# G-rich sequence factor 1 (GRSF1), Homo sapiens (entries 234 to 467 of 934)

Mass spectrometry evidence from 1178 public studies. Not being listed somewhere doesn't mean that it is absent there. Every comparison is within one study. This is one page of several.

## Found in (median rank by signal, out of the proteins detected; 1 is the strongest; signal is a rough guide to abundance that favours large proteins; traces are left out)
  SW1463 cells | #1700 of 8600 (1 study)
  Huh7 cells (Homo sapiens with Dengue virus) | #800 of 1800 (1 study)
  Huh7 cells (Homo sapiens with Poliovirus) | #790 of 1800 (1 study)
  oocytes | #820 of 1900 (1 study)
  MNT-1 cells | #1400 of 5800 (2 studies, 1100 to 1700)
  MDA-MB-468 cells | #1400 of 5600 (5 studies, 1300 to 1600)
  pericytes (Homo sapiens with Severe acute respiratory syndrome coronavirus 2) | #1500 of 6500 (1 study)
  KM12C cells | #1500 of 6800 (1 study)
  UMRC-2 cells | #920 of 2400 (1 study)
  Ewing sarcoma cells | #1600 of 7300 (1 study)
  U-87 MG cells | #1600 of 7400 (3 studies, 1400 to 1700)
  SK-MEL-239 cells | #1300 of 4700 (1 study)
  OCI-AML2 cells | #1400 of 5200 (2 studies)
  OCI-AML5 cells | #1500 of 5900 (1 study)
  SeAx cells | #1100 of 3500 (1 study)
  embryoid bodies | #1600 of 7200 (1 study)
  UT-7 cells | #1500 of 5900 (1 study)
  UM-UC-3 cells | #1400 of 5200 (1 study)
  H1299 cells | #1600 of 7300 (3 studies, 1300 to 2200)
  A549-hACE2 cells (Homo sapiens with Severe acute respiratory syndrome coronavirus 2) | #1600 of 6700 (1 study)
  22Rv1 cells | #1400 of 5100 (8 studies, middle half 1100 to 1600)
  THP-1 cells (Homo sapiens with Semliki Forest virus) | #1300 of 4900 (1 study)
  SK-N-BE(2) cells | #1600 of 6600 (2 studies, 1400 to 1700)
  TEX cells | #1600 of 6800 (1 study)
  stem cell-derived cerebral organoids | #1400 of 5600 (1 study)
  H441 cells | #1700 of 7600 (3 studies, 1400 to 1700)
  RS4;11 cells | #1500 of 5800 (1 study)
  luminal progenitor cells | #1500 of 5800 (1 study)
  HPB-ALL cells | #1100 of 3200 (1 study)
  tumor pericytes | #1400 of 5600 (1 study)
  exocrine pancreas parenchyma | #1500 of 5900 (1 study)
  OV81.2 cells | #1600 of 7200 (1 study)
  HaCaT cells | #1600 of 7100 (4 studies, 810 to 2100)
  KARPAS-45 cells | #1100 of 3400 (1 study)
  induced hepatocytes | #1500 of 5900 (1 study)
  LN-229 cells | #1000 of 2900 (1 study)
  T47D cells | #1300 of 4300 (8 studies, middle half 1200 to 1300)
  WPMY-1 cells | #1100 of 3100 (1 study)
  OCI-AML3 cells | #1300 of 4300 (3 studies, 650 to 1700)
  osteosarcoma cells | #1600 of 7100 (1 study)
  diffuse intrinsic pontine glioma cells | #1000 of 2600 (1 study)
  OE19 cells | #1100 of 3200 (1 study)
  A549-hACE2 cells | #1600 of 6700 (1 study)
  RMG-1 cells | #1000 of 2500 (1 study)
  T24 cells | #1500 of 5700 (3 studies, 650 to 2400)
  HFF-1 cells (Homo sapiens with Human betaherpesvirus 5) | #1400 of 5100 (1 study)
  RPE1 cells | #1200 of 3800 (4 studies, 960 to 1500)
  pluripotent stem cells | #1500 of 5600 (1 study)
  low-grade serous ovarian carcinoma cell lines | #1500 of 5500 (1 study)
  monocyte-derived mature dendritic cells (Homo sapiens with Human alphaherpesvirus 1) | #1200 of 3900 (1 study)
  bone marrow mesenchymal progenitor cells | #1200 of 3500 (1 study)
  P12-ICHIKAWA cells | #1100 of 3300 (1 study)
  colon goblet cells | #1700 of 6800 (1 study)
  OMM2.5 cells | #1200 of 3400 (1 study)
  SD-1 cells | #1500 of 5700 (1 study)
  SUP-T1 cells | #1100 of 3100 (1 study)
  fibroblasts (Homo sapiens with Murine respirovirus) | #1700 of 7300 (1 study)
  neuroblastoma cells | #1000 of 2700 (2 studies, 950 to 1100)
  MO3.13 cells | #900 of 2000 (3 studies, 780 to 2000)
  HFFF-TERT fibroblasts (Homo sapiens with Human betaherpesvirus 5) | #1700 of 7000 (2 studies, 1400 to 2000)
  H292 cells | #830 of 1700 (1 study)
  iPSC-derived neural stem cells (Homo sapiens with Dengue virus) | #780 of 1500 (1 study)
  Ewing sarcoma xenograft tumors (Homo sapiens with Mus musculus) | #1500 of 5600 (1 study)
  A375 cells | #1500 of 5800 (13 studies, middle half 1300 to 1800)
  HepG2 cells | #1600 of 5800 (21 studies, middle half 1100 to 2100)
  SKOV3-IP1 cells | #1600 of 6300 (1 study)
  lymphoblastoid cells | #1200 of 3600 (2 studies, 1100 to 1400)
  A375R cells | #1500 of 5600 (1 study)
  induced neurons | #1600 of 5900 (5 studies, 1100 to 2800)
  HEL92.1.7 cells | #1600 of 5800 (1 study)
  HFFF-TERT fibroblasts (Homo sapiens with Vaccinia virus) | #1700 of 6900 (2 studies, 1600 to 1800)
  HLE-B3 cells | #1400 of 4600 (1 study)
  skeletal muscle fibers | #950 of 2100 (2 studies, 850 to 1100)
  neuroepithelial stem cells | #1200 of 3200 (1 study)
  OVSAHO cells | #1500 of 5000 (1 study)
  iPSC-derived neural stem cells | #800 of 1500 (1 study)
  MM.1S cells | #1600 of 5600 (8 studies, middle half 1200 to 2100)
  Calu-3 cells (Homo sapiens with Severe acute respiratory syndrome coronavirus 2) | #1800 of 7400 (4 studies, 1400 to 2000)
  BT-20 cells | #1600 of 6000 (2 studies, 1600 to 1700)
  KURAMOCHI cells | #1500 of 5100 (1 study)
  PLB-985 cells | #1600 of 5900 (1 study)
  prostate tumor orthograft (Homo sapiens with Mus musculus) | #1100 of 3000 (1 study)
  HFFF-TERT fibroblasts | #1800 of 6900 (2 studies, 1700 to 1800)
  Kasumi-1 cells | #1400 of 4200 (3 studies, 820 to 1900)
  NT2-D1 cells | #1500 of 4800 (1 study)
  HFF-1 cells | #1600 of 5400 (3 studies, 1200 to 3200)
  HSB-2 cells | #1200 of 3300 (1 study)
  bladder cancer cell lines | #1500 of 4900 (1 study)
  H4 neuroglioma cells | #1200 of 3500 (1 study)
  bone marrow mesenchymal stromal cells | #1500 of 4800 (2 studies, 1400 to 1600)
  THP-1 cells | #1600 of 5900 (13 studies, middle half 1400 to 1800)
  KMS-34 cells | #1500 of 4700 (1 study)
  Caco-2 cells (Homo sapiens with Severe acute respiratory syndrome coronavirus 2) | #1500 of 5100 (4 studies, 1300 to 1700)
  143B cells | #1400 of 4500 (1 study)
  endothelial colony forming cells | #2000 of 8300 (1 study)
  LP-1 cells | #1900 of 8100 (1 study)
  AML cells | #1700 of 6300 (2 studies, 700 to 2700)
  colon organoids | #1600 of 5400 (2 studies, 1300 to 1800)
  HaCaT cells (Homo sapiens with Human alphaherpesvirus 1) | #1600 of 5800 (1 study)
  mature monocyte-derived dendritic cells (Homo sapiens with human herpesvirus 2) | #1300 of 3800 (1 study)
  A549 cells (Homo sapiens with Simian adenovirus Y25 with Severe acute respiratory syndrome coronavirus 2) | #1700 of 6400 (1 study)
  ReN-derived astrocytes | #1000 of 2300 (1 study)
  myotubes | #1100 of 2500 (1 study)
  enteroids | #1700 of 6300 (1 study)
  kidney tubular epithelial cells | #2100 of 9200 (1 study)
  urothelial tumor cells | #1300 of 3700 (1 study)
  keratinocytes | #1400 of 4200 (4 studies, 660 to 2800)
  A549 cells (Homo sapiens with Severe acute respiratory syndrome coronavirus 2) | #1400 of 4100 (4 studies, 980 to 2000)
  Ramos cells | #1500 of 4500 (5 studies, 1100 to 2200)
  foreskin fibroblasts | #1500 of 4900 (2 studies, 580 to 2500)
  occipital artery | #1400 of 4200 (1 study)
  CaOV3 cells | #1600 of 5000 (1 study)
  UPMM3 cells | #1300 of 3200 (1 study)
  KG-1 cells | #1700 of 6000 (1 study)
  iPSC-derived cardiomyocyte differentiation culture | #1500 of 4400 (1 study)
  kidney tubules | #1600 of 5000 (1 study)
  imBMEP-A cells | #1300 of 3500 (1 study)
  HepAD38 cells | #1500 of 4400 (1 study)
  CD8+ T cells | #1200 of 2900 (1 study)
  heart | #1500 of 4200 (3 studies, 780 to 2600)
  bone marrow mesenchymal stem cells | #1700 of 5500 (2 studies, 1500 to 1800)
  ML-2 cells | #1700 of 5800 (1 study)
  HK-2 cells | #1500 of 4600 (2 studies, 1000 to 2000)
  cardiac microtissue | #1300 of 3300 (1 study)
  liver sinusoidal endothelial cells | #1900 of 6800 (1 study)
  SUIT-2 cells | #1100 of 2300 (2 studies, 990 to 1200)
  mammary xenograft tumor (Homo sapiens with Mus musculus) | #2000 of 8100 (1 study)
  H4 cells | #1600 of 5100 (1 study)
  astrocytes (Homo sapiens with Severe acute respiratory syndrome coronavirus 2) | #1700 of 5600 (1 study)
  HCCLM3 cells | #1700 of 5800 (1 study)
  acute myeloid leukemia cells | #1500 of 4300 (1 study)
  pancreatic stellate cells | #1500 of 4200 (1 study)
  LOUCY cells | #1400 of 3600 (1 study)
  iPSC-derived neural stem cells (Homo sapiens with Zika virus) | #880 of 1500 (1 study)
  HPAC cells | #1100 of 2400 (3 studies, 1000 to 1200)
  iPSC-derived astrocytes (Homo sapiens with JC polyomavirus) | #2000 of 7600 (1 study)
  SCC61 cells | #1300 of 3300 (1 study)
  LN-18 cells | #1100 of 2300 (1 study)
  urothelial tumoroids | #1400 of 3800 (1 study)
  T cells | #1400 of 3700 (5 studies, 1100 to 2600)
  heart left ventricle | #1900 of 6800 (2 studies)
  intestinal epithelial cell monolayers | #1700 of 5500 (1 study)
  hepatic stellate cells | #1900 of 6400 (1 study)
  THP-1 macrophages (Homo sapiens with Vaccinia virus) | #2000 of 7200 (1 study)
  H226 cells | #1300 of 3100 (1 study)
  glioma stem cells | #2000 of 7000 (3 studies, 1600 to 2100)
  SaOS-2 cells | #1700 of 5400 (2 studies, 1500 to 2000)
  AsPC-1 cells | #1500 of 4000 (3 studies, 1100 to 1600)
  breast cell lines | #1100 of 2300 (1 study)
  ECRF24 cells | #1400 of 3300 (1 study)
  iPSC-derived neural cells | #2100 of 8300 (1 study)
  SK-N-BE(2) cells (Homo sapiens with Human alphaherpesvirus 3) | #1800 of 5600 (1 study)
  OKF6/TERT1 cells | #1500 of 4100 (1 study)
  SQ20B cells | #1300 of 3200 (1 study)
  brainstem organoids | #1300 of 3000 (1 study)
  MEG-01 cells | #2000 of 7300 (2 studies, 1200 to 2900)
  Caco-2 cells | #1700 of 5200 (5 studies, 1100 to 3200)
  CHLA-266 cells | #1200 of 2700 (1 study)
  Flp-In T-REx 293 cells | #2200 of 8300 (1 study)
  iPSC-derived endothelial cells | #2000 of 6700 (1 study)
  KM12L4a cells | #1800 of 5600 (1 study)
  MOLM-13 cells | #2100 of 7600 (2 studies, 2000 to 2200)
  Huh1 cells | #1800 of 5900 (2 studies, 1600 to 2100)
  Huh7 cells (Homo sapiens with Zika virus) | #1000 of 1800 (1 study)
  left ventricle myocardium | #1200 of 2700 (1 study)
  LM3 cells | #1800 of 5300 (1 study)
  SK-OV-3 cells | #1600 of 4400 (4 studies, 930 to 2000)
  KM12 cells | #1800 of 5500 (2 studies, 1400 to 2100)
  HUVEC-CS cells | #1900 of 5900 (1 study)
  pluripotent stem cell-derived neurons | #1600 of 4100 (1 study)
  BEAS-2B cells | #1800 of 5200 (2 studies, 1700 to 1800)
  activated CD4+ T cells | #1400 of 3400 (1 study)
  NCI-H660 cells | #2400 of 9500 (1 study)
  HUVEC | #2000 of 6300 (6 studies, 1200 to 2900)
  Hs 766T cells | #1200 of 2400 (2 studies, 1000 to 1400)
  pericytes | #2000 of 6500 (1 study)
  DKFZ-BT40 cells | #1900 of 5600 (1 study)
  proximal tubular epithelial cells | #2000 of 6400 (1 study)
  iPSC-derived myoblasts | #1900 of 5700 (1 study)
  MCF7 and T47D cells | #2200 of 7400 (1 study)
  Capan-2 cells | #1200 of 2400 (3 studies, 1200 to 2000)
  amniotic fluid cells | #1300 of 2700 (1 study)
  ME-1 cells | #1900 of 5800 (1 study)
  Tig120 fibroblasts | #1500 of 3500 (1 study)
  astrocytes | #1600 of 4000 (3 studies, 1400 to 1800)
  cerebral organoids | #2000 of 6500 (6 studies, 1300 to 2800)
  iPSC-derived cardioids | #1700 of 4600 (1 study)
  pancreatic β-like cell spheroids | #1200 of 2400 (1 study)
  MAST109 cells | #2400 of 8700 (1 study)
  interventricular septum | #1900 of 5400 (1 study)
  CHP-212 cells | #1100 of 1900 (1 study)
  HBEC3-KT cells | #1700 of 4600 (1 study)
  H1944 cells | #1300 of 2700 (1 study)
  SW480 and SW620 cells | #1600 of 3700 (1 study)
  KGN cells | #1700 of 4100 (3 studies, 1200 to 1900)
  SCC13 cells | #1700 of 4400 (1 study)
  DKFZ-BT66 cells | #2000 of 5700 (1 study)
  cancer-associated fibroblasts | #2100 of 6700 (2 studies, 1100 to 3200)
  NUGC cells | #1200 of 2200 (1 study)
  pancreatic duct-like organoids | #1900 of 5200 (2 studies, 1400 to 2400)
  medulloblastoma tumor | #2400 of 8300 (1 study)
  iPSC-derived astrocytes | #2200 of 6800 (4 studies, 1800 to 2700)
  mesenchymal stem cells | #2100 of 6300 (3 studies, 2000 to 2200)
  H1688 cells | #1200 of 2200 (1 study)
  NCH82 cells | #1300 of 2600 (1 study)
  JSQ-3 cells | #1500 of 3300 (1 study)
  prefrontal cortex | #2400 of 8500 (1 study)
  RPTEC/TERT1 cells | #1700 of 4000 (1 study)
  MRC-5 cells (Homo sapiens with Simian adenovirus Y25 with Severe acute respiratory syndrome coronavirus 2) | #2000 of 5900 (1 study)
  right ventricle myocardium | #1400 of 2600 (1 study)
  A431/CCKBR cells | #1600 of 3500 (1 study)
  PANC-1 and stellate cell co-culture | #1300 of 2200 (1 study)
  adrenal gland | #2200 of 6900 (2 studies, 2100 to 2300)
  colorectal adenoma | #1900 of 5200 (2 studies, 1500 to 2400)
  melanoma | #2300 of 7400 (2 studies, 1700 to 3000)
  pancreatic islets | #1800 of 4700 (3 studies, 1500 to 2300)
  fibroblasts (Homo sapiens with Human betaherpesvirus 5) | #2200 of 6900 (1 study)
  BJ fibroblasts | #1300 of 2500 (1 study)
  OE33 cells | #1800 of 4600 (2 studies, 1700 to 2000)
  skin fibroblasts | #1800 of 4400 (7 studies, 680 to 3500)
  PSN1 cells | #2600 of 8900 (1 study)
  iPSC-derived dopaminergic neurons | #2600 of 8800 (1 study)
  valve interstitial cells | #2400 of 7600 (1 study)
  right atrium | #2000 of 5200 (2 studies, 1800 to 2200)
  U937 cells | #2000 of 5400 (6 studies, 1500 to 2700)
  COR-L24 cells | #2500 of 8500 (1 study)
  medulloblastoma | #2400 of 7700 (2 studies, 2400 to 2500)
  hTERT-BJ-5ta fibroblasts | #1300 of 2300 (1 study)
  BxPC-3 cells | #1300 of 2400 (1 study)
  WaGa cells (Homo sapiens with Merkel cell polyomavirus) | #1800 of 4200 (1 study)
  Burkitt lymphoma tumor | #1900 of 4900 (1 study)
  differentiated neural progenitor cells | #2100 of 5900 (1 study)
  IMR-32 cells | #1600 of 3200 (1 study)
  C-28/I2 cells | #1700 of 3800 (1 study)